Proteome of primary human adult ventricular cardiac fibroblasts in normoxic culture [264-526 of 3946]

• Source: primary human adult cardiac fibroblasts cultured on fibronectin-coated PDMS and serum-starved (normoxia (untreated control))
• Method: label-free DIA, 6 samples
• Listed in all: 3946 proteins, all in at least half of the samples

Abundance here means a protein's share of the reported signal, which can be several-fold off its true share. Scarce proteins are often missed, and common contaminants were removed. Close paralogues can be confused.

{"rank": 264, "gene": "ERGIC1", "protein": "Endoplasmic reticulum-Golgi intermediate compartment protein 1", "amount (%)": 0.06}
{"rank": 265, "gene": "NQO1", "protein": "NAD(P)H dehydrogenase [quinone] 1", "amount (%)": 0.06}
{"rank": 266, "gene": "ARPC5", "protein": "Actin-related protein 2/3 complex subunit 5", "amount (%)": 0.06}
{"rank": 267, "gene": "RAC1", "protein": "Ras-related C3 botulinum toxin substrate 1", "amount (%)": 0.059}
{"rank": 268, "gene": "SRM", "protein": "Spermidine synthase", "amount (%)": 0.059}
{"rank": 269, "gene": "CD44", "protein": "CD44 antigen", "amount (%)": 0.059}
{"rank": 270, "gene": "RPS18", "protein": "Small ribosomal subunit protein uS13", "amount (%)": 0.059}
{"rank": 271, "gene": "PSMD2", "protein": "26S proteasome non-ATPase regulatory subunit 2", "amount (%)": 0.059}
{"rank": 272, "gene": "RPL4", "protein": "Large ribosomal subunit protein uL4", "amount (%)": 0.058}
{"rank": 273, "gene": "PRDX4", "protein": "Peroxiredoxin-4", "amount (%)": 0.058}
{"rank": 274, "gene": "TMED10", "protein": "Transmembrane emp24 domain-containing protein 10", "amount (%)": 0.058}
{"rank": 275, "gene": "RAB7A", "protein": "Ras-related protein Rab-7a", "amount (%)": 0.058}
{"rank": 276, "gene": "FSCN1", "protein": "Fascin", "amount (%)": 0.058}
{"rank": 277, "gene": "H1-5", "protein": "Histone H1.5", "amount (%)": 0.058}
{"rank": 278, "gene": "TMED9", "protein": "Transmembrane emp24 domain-containing protein 9", "amount (%)": 0.057}
{"rank": 279, "gene": "PTBP1", "protein": "Polypyrimidine tract-binding protein 1", "amount (%)": 0.057}
{"rank": 280, "gene": "FDPS", "protein": "Farnesyl pyrophosphate synthase", "amount (%)": 0.057}
{"rank": 281, "gene": "UBE2N", "protein": "Ubiquitin-conjugating enzyme E2 N", "amount (%)": 0.057}
{"rank": 282, "gene": "RPL36", "protein": "Large ribosomal subunit protein eL36", "amount (%)": 0.057}
{"rank": 283, "gene": "FAP", "protein": "Prolyl endopeptidase FAP", "amount (%)": 0.057}
{"rank": 284, "gene": "ACTR1A", "protein": "Alpha-centractin", "amount (%)": 0.056}
{"rank": 285, "gene": "AP2M1", "protein": "AP-2 complex subunit mu", "amount (%)": 0.056}
{"rank": 286, "gene": "COL1A2", "protein": "Collagen alpha-2(I) chain", "amount (%)": 0.056}
{"rank": 287, "gene": "RPLP1", "protein": "Large ribosomal subunit protein P1", "amount (%)": 0.056}
{"rank": 288, "gene": "DARS1", "protein": "Aspartate--tRNA ligase, cytoplasmic", "amount (%)": 0.056}
{"rank": 289, "gene": "PLIN3", "protein": "Perilipin-3", "amount (%)": 0.056}
{"rank": 290, "gene": "HLA-A", "protein": "HLA class I histocompatibility antigen, A alpha chain", "amount (%)": 0.056}
{"rank": 291, "gene": "EIF4A1", "protein": "Eukaryotic initiation factor 4A-I", "amount (%)": 0.056}
{"rank": 292, "gene": "MAPK1", "protein": "Mitogen-activated protein kinase 1", "amount (%)": 0.055}
{"rank": 293, "gene": "RPS28", "protein": "Small ribosomal subunit protein eS28", "amount (%)": 0.055}
{"rank": 294, "gene": "RHOC/RHOA", "protein": "Rho-related GTP-binding protein RhoC", "amount (%)": 0.055}
{"rank": 295, "gene": "TGM2", "protein": "Protein-glutamine gamma-glutamyltransferase 2", "amount (%)": 0.055}
{"rank": 296, "gene": "SEPTIN11", "protein": "Septin-11", "amount (%)": 0.055}
{"rank": 297, "gene": "PFN2", "protein": "Profilin-2", "amount (%)": 0.055}
{"rank": 298, "gene": "CNN1", "protein": "Calponin-1", "amount (%)": 0.054}
{"rank": 299, "gene": "CALM1/CALM2/CALM3", "protein": "Calmodulin-1", "amount (%)": 0.054}
{"rank": 300, "gene": "PFKP", "protein": "ATP-dependent 6-phosphofructokinase, platelet type", "amount (%)": 0.054}
{"rank": 301, "gene": "HNRNPU", "protein": "Heterogeneous nuclear ribonucleoprotein U", "amount (%)": 0.054}
{"rank": 302, "gene": "RPSA", "protein": "Small ribosomal subunit protein uS2", "amount (%)": 0.054}
{"rank": 303, "gene": "PGRMC2", "protein": "Membrane-associated progesterone receptor component 2", "amount (%)": 0.054}
{"rank": 304, "gene": "CCT8", "protein": "T-complex protein 1 subunit theta", "amount (%)": 0.054}
{"rank": 305, "gene": "KRT18", "protein": "Keratin, type I cytoskeletal 18", "amount (%)": 0.054}
{"rank": 306, "gene": "SLC3A2", "protein": "Amino acid transporter heavy chain SLC3A2", "amount (%)": 0.053}
{"rank": 307, "gene": "FKBP2", "protein": "Peptidyl-prolyl cis-trans isomerase FKBP2", "amount (%)": 0.053}
{"rank": 308, "gene": "PGD", "protein": "6-phosphogluconate dehydrogenase, decarboxylating", "amount (%)": 0.053}
{"rank": 309, "gene": "PSMA7", "protein": "Proteasome subunit alpha type-7", "amount (%)": 0.053}
{"rank": 310, "gene": "BSG", "protein": "Basigin", "amount (%)": 0.052}
{"rank": 311, "gene": "RPS4X", "protein": "Small ribosomal subunit protein eS4, X isoform", "amount (%)": 0.052}
{"rank": 312, "gene": "EZR", "protein": "Ezrin", "amount (%)": 0.052}
{"rank": 313, "gene": "USP14", "protein": "Ubiquitin carboxyl-terminal hydrolase 14", "amount (%)": 0.051}
{"rank": 314, "gene": "BST1", "protein": "ADP-ribosyl cyclase/cyclic ADP-ribose hydrolase 2", "amount (%)": 0.051}
{"rank": 315, "gene": "PRDX5", "protein": "Peroxiredoxin-5, mitochondrial", "amount (%)": 0.051}
{"rank": 316, "gene": "PHB2", "protein": "Prohibitin-2", "amount (%)": 0.051}
{"rank": 317, "gene": "H1-4/H1-3/H1-2", "protein": "Histone H1.4", "amount (%)": 0.051}
{"rank": 318, "gene": "SSR4", "protein": "Translocon-associated protein subunit delta", "amount (%)": 0.051}
{"rank": 319, "gene": "PYGB", "protein": "Glycogen phosphorylase, brain form", "amount (%)": 0.051}
{"rank": 320, "gene": "RPS25", "protein": "Small ribosomal subunit protein eS25", "amount (%)": 0.051}
{"rank": 321, "gene": "SOD2", "protein": "Superoxide dismutase [Mn], mitochondrial", "amount (%)": 0.05}
{"rank": 322, "gene": "RPL8", "protein": "Large ribosomal subunit protein uL2", "amount (%)": 0.05}
{"rank": 323, "gene": "RAC2/RAC1", "protein": "Ras-related C3 botulinum toxin substrate 2", "amount (%)": 0.049}
{"rank": 324, "gene": "RPS8", "protein": "Small ribosomal subunit protein eS8", "amount (%)": 0.049}
{"rank": 325, "gene": "HSPE1", "protein": "10 kDa heat shock protein, mitochondrial", "amount (%)": 0.049}
{"rank": 326, "gene": "TUBB3", "protein": "Tubulin beta-3 chain", "amount (%)": 0.049}
{"rank": 327, "gene": "UBA1", "protein": "Ubiquitin-like modifier-activating enzyme 1", "amount (%)": 0.049}
{"rank": 328, "gene": "PSAT1", "protein": "Phosphoserine aminotransferase", "amount (%)": 0.049}
{"rank": 329, "gene": "YWHAQ", "protein": "14-3-3 protein theta", "amount (%)": 0.049}
{"rank": 330, "gene": "CKB", "protein": "Creatine kinase B-type", "amount (%)": 0.049}
{"rank": 331, "gene": "PPME1", "protein": "Protein phosphatase methylesterase 1", "amount (%)": 0.048}
{"rank": 332, "gene": "RPL23A", "protein": "Large ribosomal subunit protein uL23", "amount (%)": 0.048}
{"rank": 333, "gene": "UGP2", "protein": "UTP--glucose-1-phosphate uridylyltransferase", "amount (%)": 0.048}
{"rank": 334, "gene": "FERMT2", "protein": "Fermitin family homolog 2", "amount (%)": 0.048}
{"rank": 335, "gene": "STIP1", "protein": "Stress-induced-phosphoprotein 1", "amount (%)": 0.048}
{"rank": 336, "gene": "APMAP", "protein": "Adipocyte plasma membrane-associated protein", "amount (%)": 0.048}
{"rank": 337, "gene": "HNRNPM", "protein": "Heterogeneous nuclear ribonucleoprotein M", "amount (%)": 0.048}
{"rank": 338, "gene": "ERP29", "protein": "Endoplasmic reticulum resident protein 29", "amount (%)": 0.048}
{"rank": 339, "gene": "IDH1", "protein": "Isocitrate dehydrogenase [NADP] cytoplasmic", "amount (%)": 0.047}
{"rank": 340, "gene": "RAD23B", "protein": "UV excision repair protein RAD23 homolog B", "amount (%)": 0.047}
{"rank": 341, "gene": "RPS20", "protein": "Small ribosomal subunit protein uS10", "amount (%)": 0.047}
{"rank": 342, "gene": "HNRNPD", "protein": "Heterogeneous nuclear ribonucleoprotein D0", "amount (%)": 0.047}
{"rank": 343, "gene": "FLII", "protein": "Protein flightless-1 homolog", "amount (%)": 0.047}
{"rank": 344, "gene": "TPD52L2", "protein": "Tumor protein D54", "amount (%)": 0.047}
{"rank": 345, "gene": "RPL19", "protein": "Large ribosomal subunit protein eL19", "amount (%)": 0.047}
{"rank": 346, "gene": "RPL17", "protein": "Large ribosomal subunit protein uL22", "amount (%)": 0.047}
{"rank": 347, "gene": "NT5E", "protein": "5'-nucleotidase", "amount (%)": 0.047}
{"rank": 348, "gene": "PSME1", "protein": "Proteasome activator complex subunit 1", "amount (%)": 0.047}
{"rank": 349, "gene": "HSD17B4", "protein": "Peroxisomal multifunctional enzyme type 2", "amount (%)": 0.047}
{"rank": 350, "gene": "ESYT1", "protein": "Extended synaptotagmin-1", "amount (%)": 0.047}
{"rank": 351, "gene": "HEXB", "protein": "Beta-hexosaminidase subunit beta", "amount (%)": 0.047}
{"rank": 352, "gene": "HYOU1", "protein": "Hypoxia up-regulated protein 1", "amount (%)": 0.047}
{"rank": 353, "gene": "RPS2", "protein": "Small ribosomal subunit protein uS5", "amount (%)": 0.047}
{"rank": 354, "gene": "H2BC11/H2BC17/H2BC3/…", "protein": "Histone H2B type 1-J", "amount (%)": 0.046}
{"rank": 355, "gene": "SYNCRIP", "protein": "Heterogeneous nuclear ribonucleoprotein Q", "amount (%)": 0.046}
{"rank": 356, "gene": "LMAN2", "protein": "Vesicular integral-membrane protein VIP36", "amount (%)": 0.046}
{"rank": 357, "gene": "RPN2", "protein": "Dolichyl-diphosphooligosaccharide--protein glycosyltransferase subunit 2", "amount (%)": 0.046}
{"rank": 358, "gene": "RPS3A", "protein": "Small ribosomal subunit protein eS1", "amount (%)": 0.046}
{"rank": 359, "gene": "DNAH8", "protein": "Dynein axonemal heavy chain 8", "amount (%)": 0.045}
{"rank": 360, "gene": "PPL", "protein": "Periplakin", "amount (%)": 0.045}
{"rank": 361, "gene": "MVP", "protein": "Major vault protein", "amount (%)": 0.045}
{"rank": 362, "gene": "PHGDH", "protein": "D-3-phosphoglycerate dehydrogenase", "amount (%)": 0.045}
{"rank": 363, "gene": "TFRC", "protein": "Transferrin receptor protein 1", "amount (%)": 0.045}
{"rank": 364, "gene": "NONO", "protein": "Non-POU domain-containing octamer-binding protein", "amount (%)": 0.045}
{"rank": 365, "gene": "SURF4", "protein": "Surfeit locus protein 4", "amount (%)": 0.045}
{"rank": 366, "gene": "PNP", "protein": "Purine nucleoside phosphorylase", "amount (%)": 0.045}
{"rank": 367, "gene": "SH3BGRL3", "protein": "SH3 domain-binding glutamic acid-rich-like protein 3", "amount (%)": 0.044}
{"rank": 368, "gene": "DDX39A/DDX39B", "protein": "ATP-dependent RNA helicase DDX39A", "amount (%)": 0.044}
{"rank": 369, "gene": "OTUB1", "protein": "Ubiquitin thioesterase OTUB1", "amount (%)": 0.044}
{"rank": 370, "gene": "RPS23", "protein": "Small ribosomal subunit protein uS12", "amount (%)": 0.044}
{"rank": 371, "gene": "CCT3", "protein": "T-complex protein 1 subunit gamma", "amount (%)": 0.044}
{"rank": 372, "gene": "GLO1", "protein": "Lactoylglutathione lyase", "amount (%)": 0.044}
{"rank": 373, "gene": "DPYSL3", "protein": "Dihydropyrimidinase-related protein 3", "amount (%)": 0.044}
{"rank": 374, "gene": "PRPS2/PRPS1", "protein": "Ribose-phosphate pyrophosphokinase 2", "amount (%)": 0.044}
{"rank": 375, "gene": "ARPC1B", "protein": "Actin-related protein 2/3 complex subunit 1B", "amount (%)": 0.044}
{"rank": 376, "gene": "YBX1", "protein": "Y-box-binding protein 1", "amount (%)": 0.044}
{"rank": 377, "gene": "RCN1", "protein": "Reticulocalbin-1", "amount (%)": 0.044}
{"rank": 378, "gene": "SRSF3", "protein": "Serine/arginine-rich splicing factor 3", "amount (%)": 0.043}
{"rank": 379, "gene": "IQGAP1", "protein": "Ras GTPase-activating-like protein IQGAP1", "amount (%)": 0.043}
{"rank": 380, "gene": "ATP5F1C", "protein": "ATP synthase F(1) complex subunit gamma, mitochondrial", "amount (%)": 0.043}
{"rank": 381, "gene": "STOM", "protein": "Stomatin", "amount (%)": 0.043}
{"rank": 382, "gene": "SUB1", "protein": "Activated RNA polymerase II transcriptional coactivator p15", "amount (%)": 0.043}
{"rank": 383, "gene": "SND1", "protein": "Staphylococcal nuclease domain-containing protein 1", "amount (%)": 0.043}
{"rank": 384, "gene": "ARHGAP1", "protein": "Rho GTPase-activating protein 1", "amount (%)": 0.043}
{"rank": 385, "gene": "PLBD2", "protein": "Putative phospholipase B-like 2", "amount (%)": 0.042}
{"rank": 386, "gene": "PSMB1", "protein": "Proteasome subunit beta type-1", "amount (%)": 0.042}
{"rank": 387, "gene": "VDAC3", "protein": "Non-selective voltage-gated ion channel VDAC3", "amount (%)": 0.042}
{"rank": 388, "gene": "ATP1B3", "protein": "Sodium/potassium-transporting ATPase subunit beta-3", "amount (%)": 0.042}
{"rank": 389, "gene": "SCP2", "protein": "Sterol carrier protein 2", "amount (%)": 0.042}
{"rank": 390, "gene": "SSR1", "protein": "Translocon-associated protein subunit alpha", "amount (%)": 0.042}
{"rank": 391, "gene": "EHD1", "protein": "EH domain-containing protein 1", "amount (%)": 0.041}
{"rank": 392, "gene": "ACLY", "protein": "ATP-citrate synthase", "amount (%)": 0.041}
{"rank": 393, "gene": "PDCD10", "protein": "Programmed cell death protein 10", "amount (%)": 0.041}
{"rank": 394, "gene": "HM13", "protein": "Signal peptide peptidase", "amount (%)": 0.041}
{"rank": 395, "gene": "RPL13A", "protein": "Large ribosomal subunit protein uL13", "amount (%)": 0.041}
{"rank": 396, "gene": "COPS4", "protein": "COP9 signalosome complex subunit 4", "amount (%)": 0.041}
{"rank": 397, "gene": "HSD17B12", "protein": "Very-long-chain 3-oxoacyl-CoA reductase", "amount (%)": 0.041}
{"rank": 398, "gene": "MMP14", "protein": "Matrix metalloproteinase-14", "amount (%)": 0.04}
{"rank": 399, "gene": "RPS11", "protein": "Small ribosomal subunit protein uS17", "amount (%)": 0.04}
{"rank": 400, "gene": "FTL", "protein": "Ferritin light chain", "amount (%)": 0.04}
{"rank": 401, "gene": "CAPZA2", "protein": "F-actin-capping protein subunit alpha-2", "amount (%)": 0.04}
{"rank": 402, "gene": "PRKCSH", "protein": "Glucosidase 2 subunit beta", "amount (%)": 0.04}
{"rank": 403, "gene": "RPL18A", "protein": "Large ribosomal subunit protein eL20", "amount (%)": 0.04}
{"rank": 404, "gene": "S100A9", "protein": "Protein S100-A9", "amount (%)": 0.04}
{"rank": 405, "gene": "ADH1B", "protein": "All-trans-retinol dehydrogenase [NAD(+)] ADH1B", "amount (%)": 0.039}
{"rank": 406, "gene": "ARCN1", "protein": "Coatomer subunit delta", "amount (%)": 0.039}
{"rank": 407, "gene": "TMED2", "protein": "Transmembrane emp24 domain-containing protein 2", "amount (%)": 0.039}
{"rank": 408, "gene": "TUFM", "protein": "Elongation factor Tu, mitochondrial", "amount (%)": 0.039}
{"rank": 409, "gene": "UBE2L3", "protein": "Ubiquitin-conjugating enzyme E2 L3", "amount (%)": 0.039}
{"rank": 410, "gene": "MARCKS", "protein": "Myristoylated alanine-rich C-kinase substrate", "amount (%)": 0.039}
{"rank": 411, "gene": "RPS5", "protein": "Small ribosomal subunit protein uS7", "amount (%)": 0.039}
{"rank": 412, "gene": "RPL23", "protein": "Large ribosomal subunit protein uL14", "amount (%)": 0.039}
{"rank": 413, "gene": "SCARB2", "protein": "Lysosome membrane protein 2", "amount (%)": 0.039}
{"rank": 414, "gene": "PDIA4", "protein": "Protein disulfide-isomerase A4", "amount (%)": 0.039}
{"rank": 415, "gene": "FH", "protein": "Fumarate hydratase, mitochondrial", "amount (%)": 0.039}
{"rank": 416, "gene": "RPL5", "protein": "Large ribosomal subunit protein uL18", "amount (%)": 0.038}
{"rank": 417, "gene": "PLOD1", "protein": "Procollagen-lysine,2-oxoglutarate 5-dioxygenase 1", "amount (%)": 0.038}
{"rank": 418, "gene": "VAPA", "protein": "Vesicle-associated membrane protein-associated protein A", "amount (%)": 0.038}
{"rank": 419, "gene": "HADHB", "protein": "Trifunctional enzyme subunit beta, mitochondrial", "amount (%)": 0.038}
{"rank": 420, "gene": "CS", "protein": "Citrate synthase, mitochondrial", "amount (%)": 0.038}
{"rank": 421, "gene": "LGALS3", "protein": "Galectin-3", "amount (%)": 0.038}
{"rank": 422, "gene": "PSMC1", "protein": "26S proteasome regulatory subunit 4", "amount (%)": 0.038}
{"rank": 423, "gene": "MFGE8", "protein": "Lactadherin", "amount (%)": 0.038}
{"rank": 424, "gene": "ILF2", "protein": "Interleukin enhancer-binding factor 2", "amount (%)": 0.038}
{"rank": 425, "gene": "MYADM", "protein": "Myeloid-associated differentiation marker", "amount (%)": 0.038}
{"rank": 426, "gene": "PABPC1/PABPC3", "protein": "Polyadenylate-binding protein 1", "amount (%)": 0.038}
{"rank": 427, "gene": "SARS1", "protein": "Serine--tRNA ligase, cytoplasmic", "amount (%)": 0.038}
{"rank": 428, "gene": "RNH1", "protein": "Ribonuclease inhibitor", "amount (%)": 0.038}
{"rank": 429, "gene": "TLN1", "protein": "Talin-1", "amount (%)": 0.037}
{"rank": 430, "gene": "COL3A1", "protein": "Collagen alpha-1(III) chain", "amount (%)": 0.037}
{"rank": 431, "gene": "ILF3", "protein": "Interleukin enhancer-binding factor 3", "amount (%)": 0.037}
{"rank": 432, "gene": "CCT6A", "protein": "T-complex protein 1 subunit zeta", "amount (%)": 0.037}
{"rank": 433, "gene": "CCT4", "protein": "T-complex protein 1 subunit delta", "amount (%)": 0.037}
{"rank": 434, "gene": "P4HA2", "protein": "Prolyl 4-hydroxylase subunit alpha-2", "amount (%)": 0.037}
{"rank": 435, "gene": "GNA11", "protein": "Guanine nucleotide-binding protein subunit alpha-11", "amount (%)": 0.037}
{"rank": 436, "gene": "ILK", "protein": "Scaffold protein ILK", "amount (%)": 0.037}
{"rank": 437, "gene": "RRAS", "protein": "Ras-related protein R-Ras", "amount (%)": 0.037}
{"rank": 438, "gene": "PDLIM2", "protein": "PDZ and LIM domain protein 2", "amount (%)": 0.037}
{"rank": 439, "gene": "UFD1", "protein": "Ubiquitin recognition factor in ER-associated degradation protein 1", "amount (%)": 0.036}
{"rank": 440, "gene": "USP5", "protein": "Ubiquitin carboxyl-terminal hydrolase 5", "amount (%)": 0.036}
{"rank": 441, "gene": "SEC23A", "protein": "Protein transport protein Sec23A", "amount (%)": 0.036}
{"rank": 442, "gene": "CAPN2", "protein": "Calpain-2 catalytic subunit", "amount (%)": 0.036}
{"rank": 443, "gene": "CRIP2", "protein": "Cysteine-rich protein 2", "amount (%)": 0.036}
{"rank": 444, "gene": "FHL2", "protein": "Four and a half LIM domains protein 2", "amount (%)": 0.036}
{"rank": 445, "gene": "P3H1", "protein": "Prolyl 3-hydroxylase 1", "amount (%)": 0.036}
{"rank": 446, "gene": "ESD", "protein": "S-formylglutathione hydrolase", "amount (%)": 0.036}
{"rank": 447, "gene": "STRAP", "protein": "Serine-threonine kinase receptor-associated protein", "amount (%)": 0.036}
{"rank": 448, "gene": "FKBP9", "protein": "Peptidyl-prolyl cis-trans isomerase FKBP9", "amount (%)": 0.036}
{"rank": 449, "gene": "PSMA4", "protein": "Proteasome subunit alpha type-4", "amount (%)": 0.036}
{"rank": 450, "gene": "AHCY", "protein": "Adenosylhomocysteinase", "amount (%)": 0.036}
{"rank": 451, "gene": "C1orf198", "protein": "Uncharacterized protein C1orf198", "amount (%)": 0.036}
{"rank": 452, "gene": "CTSA", "protein": "Lysosomal protective protein", "amount (%)": 0.036}
{"rank": 453, "gene": "ARL6IP5", "protein": "PRA1 family protein 3", "amount (%)": 0.036}
{"rank": 454, "gene": "COPE", "protein": "Coatomer subunit epsilon", "amount (%)": 0.036}
{"rank": 455, "gene": "SLC25A6", "protein": "ADP/ATP translocase 3", "amount (%)": 0.036}
{"rank": 456, "gene": "SYPL1", "protein": "Synaptophysin-like protein 1", "amount (%)": 0.036}
{"rank": 457, "gene": "UFM1", "protein": "Ubiquitin-fold modifier 1", "amount (%)": 0.036}
{"rank": 458, "gene": "CDC37", "protein": "Hsp90 co-chaperone Cdc37", "amount (%)": 0.035}
{"rank": 459, "gene": "CLTC", "protein": "Clathrin heavy chain 1", "amount (%)": 0.035}
{"rank": 460, "gene": "AHSA1", "protein": "Activator of 90 kDa heat shock protein ATPase homolog 1", "amount (%)": 0.035}
{"rank": 461, "gene": "BLMH", "protein": "Bleomycin hydrolase", "amount (%)": 0.035}
{"rank": 462, "gene": "RPS17", "protein": "Small ribosomal subunit protein eS17", "amount (%)": 0.035}
{"rank": 463, "gene": "PPA2", "protein": "Inorganic pyrophosphatase 2, mitochondrial", "amount (%)": 0.035}
{"rank": 464, "gene": "GLB1", "protein": "Beta-galactosidase", "amount (%)": 0.035}
{"rank": 465, "gene": "ATIC", "protein": "Bifunctional purine biosynthesis protein ATIC", "amount (%)": 0.034}
{"rank": 466, "gene": "XRCC5", "protein": "X-ray repair cross-complementing protein 5", "amount (%)": 0.034}
{"rank": 467, "gene": "SORBS3", "protein": "Vinexin", "amount (%)": 0.034}
{"rank": 468, "gene": "ATP5MF", "protein": "ATP synthase F(0) complex subunit f, mitochondrial", "amount (%)": 0.034}
{"rank": 469, "gene": "RPL15", "protein": "Large ribosomal subunit protein eL15", "amount (%)": 0.034}
{"rank": 470, "gene": "RBMX/RBMXL1", "protein": "RNA-binding motif protein, X chromosome", "amount (%)": 0.034}
{"rank": 471, "gene": "PSMA1", "protein": "Proteasome subunit alpha type-1", "amount (%)": 0.034}
{"rank": 472, "gene": "ARL8A/ARL8B", "protein": "ADP-ribosylation factor-like protein 8A", "amount (%)": 0.034}
{"rank": 473, "gene": "PSMB2", "protein": "Proteasome subunit beta type-2", "amount (%)": 0.034}
{"rank": 474, "gene": "PEA15", "protein": "Astrocytic phosphoprotein PEA-15", "amount (%)": 0.034}
{"rank": 475, "gene": "COL8A1", "protein": "Collagen alpha-1(VIII) chain", "amount (%)": 0.034}
{"rank": 476, "gene": "DEK", "protein": "Protein DEK", "amount (%)": 0.034}
{"rank": 477, "gene": "VPS26A", "protein": "Vacuolar protein sorting-associated protein 26A", "amount (%)": 0.033}
{"rank": 478, "gene": "RPL29", "protein": "Large ribosomal subunit protein eL29", "amount (%)": 0.033}
{"rank": 479, "gene": "AP2S1", "protein": "AP-2 complex subunit sigma", "amount (%)": 0.033}
{"rank": 480, "gene": "TMEM43", "protein": "Transmembrane protein 43", "amount (%)": 0.033}
{"rank": 481, "gene": "AK1", "protein": "Adenylate kinase isoenzyme 1", "amount (%)": 0.033}
{"rank": 482, "gene": "SRSF1", "protein": "Serine/arginine-rich splicing factor 1", "amount (%)": 0.033}
{"rank": 483, "gene": "NIBAN2", "protein": "Protein Niban 2", "amount (%)": 0.033}
{"rank": 484, "gene": "PPP2R1A", "protein": "Serine/threonine-protein phosphatase 2A 65 kDa regulatory subunit A alpha isoform", "amount (%)": 0.033}
{"rank": 485, "gene": "TACC1", "protein": "Transforming acidic coiled-coil-containing protein 1", "amount (%)": 0.032}
{"rank": 486, "gene": "SBDS", "protein": "Ribosome maturation protein SBDS", "amount (%)": 0.032}
{"rank": 487, "gene": "TXNDC17", "protein": "Thioredoxin domain-containing protein 17", "amount (%)": 0.032}
{"rank": 488, "gene": "CTSC", "protein": "Dipeptidyl peptidase 1", "amount (%)": 0.032}
{"rank": 489, "gene": "PPIC", "protein": "Peptidyl-prolyl cis-trans isomerase C", "amount (%)": 0.032}
{"rank": 490, "gene": "ST13", "protein": "Hsc70-interacting protein", "amount (%)": 0.032}
{"rank": 491, "gene": "FLNB", "protein": "Filamin-B", "amount (%)": 0.032}
{"rank": 492, "gene": "IKBIP", "protein": "Inhibitor of nuclear factor kappa-B kinase-interacting protein", "amount (%)": 0.032}
{"rank": 493, "gene": "ITGA3", "protein": "Integrin alpha-3", "amount (%)": 0.032}
{"rank": 494, "gene": "HP1BP3", "protein": "Heterochromatin protein 1-binding protein 3", "amount (%)": 0.032}
{"rank": 495, "gene": "EIF4A2", "protein": "Eukaryotic initiation factor 4A-II", "amount (%)": 0.032}
{"rank": 496, "gene": "ARF6", "protein": "ADP-ribosylation factor 6", "amount (%)": 0.032}
{"rank": 497, "gene": "SNRPD3", "protein": "Small nuclear ribonucleoprotein Sm D3", "amount (%)": 0.032}
{"rank": 498, "gene": "ATP6V1B1/ATP6V1B2", "protein": "V-type proton ATPase subunit B, kidney isoform", "amount (%)": 0.032}
{"rank": 499, "gene": "APOL2", "protein": "Apolipoprotein L2", "amount (%)": 0.032}
{"rank": 500, "gene": "PSMC2", "protein": "26S proteasome regulatory subunit 7", "amount (%)": 0.032}
{"rank": 501, "gene": "RPS21", "protein": "Small ribosomal subunit protein eS21", "amount (%)": 0.032}
{"rank": 502, "gene": "COTL1", "protein": "Coactosin-like protein", "amount (%)": 0.032}
{"rank": 503, "gene": "NACA", "protein": "Nascent polypeptide-associated complex subunit alpha, muscle-specific form", "amount (%)": 0.032}
{"rank": 504, "gene": "RPS12", "protein": "Small ribosomal subunit protein eS12", "amount (%)": 0.032}
{"rank": 505, "gene": "SNRPD2", "protein": "Small nuclear ribonucleoprotein Sm D2", "amount (%)": 0.032}
{"rank": 506, "gene": "LAP3", "protein": "Cytosol aminopeptidase", "amount (%)": 0.031}
{"rank": 507, "gene": "PDAP1", "protein": "28 kDa heat- and acid-stable phosphoprotein", "amount (%)": 0.031}
{"rank": 508, "gene": "CAVIN2", "protein": "Caveolae-associated protein 2", "amount (%)": 0.031}
{"rank": 509, "gene": "TCP1", "protein": "T-complex protein 1 subunit alpha", "amount (%)": 0.031}
{"rank": 510, "gene": "RPL21", "protein": "Large ribosomal subunit protein eL21", "amount (%)": 0.031}
{"rank": 511, "gene": "DNASE1L1", "protein": "Deoxyribonuclease-1-like 1", "amount (%)": 0.031}
{"rank": 512, "gene": "PPP2CB/PPP2CA", "protein": "Serine/threonine-protein phosphatase 2A catalytic subunit beta isoform", "amount (%)": 0.031}
{"rank": 513, "gene": "DLST", "protein": "Dihydrolipoyllysine-residue succinyltransferase component of 2-oxoglutarate dehydrogenase complex, mitochondrial", "amount (%)": 0.031}
{"rank": 514, "gene": "EIF4H", "protein": "Eukaryotic translation initiation factor 4H", "amount (%)": 0.031}
{"rank": 515, "gene": "FBLN1", "protein": "Fibulin-1", "amount (%)": 0.031}
{"rank": 516, "gene": "AKR1C2/AKR1C1", "protein": "Aldo-keto reductase family 1 member C2", "amount (%)": 0.031}
{"rank": 517, "gene": "YARS1", "protein": "Tyrosine--tRNA ligase, cytoplasmic", "amount (%)": 0.031}
{"rank": 518, "gene": "MYLK", "protein": "Myosin light chain kinase, smooth muscle", "amount (%)": 0.03}
{"rank": 519, "gene": "HNRNPAB", "protein": "Heterogeneous nuclear ribonucleoprotein A/B", "amount (%)": 0.03}
{"rank": 520, "gene": "RALA", "protein": "Ras-related protein Ral-A", "amount (%)": 0.03}
{"rank": 521, "gene": "BLVRB", "protein": "Flavin reductase (NADPH)", "amount (%)": 0.03}
{"rank": 522, "gene": "GDI1", "protein": "Rab GDP dissociation inhibitor alpha", "amount (%)": 0.03}
{"rank": 523, "gene": "EPHX1", "protein": "Epoxide hydrolase 1", "amount (%)": 0.03}
{"rank": 524, "gene": "GOT1", "protein": "Aspartate aminotransferase, cytoplasmic", "amount (%)": 0.03}
{"rank": 525, "gene": "PSMA2", "protein": "Proteasome subunit alpha type-2", "amount (%)": 0.03}
{"rank": 526, "gene": "PTGIS", "protein": "Prostacyclin synthase", "amount (%)": 0.03}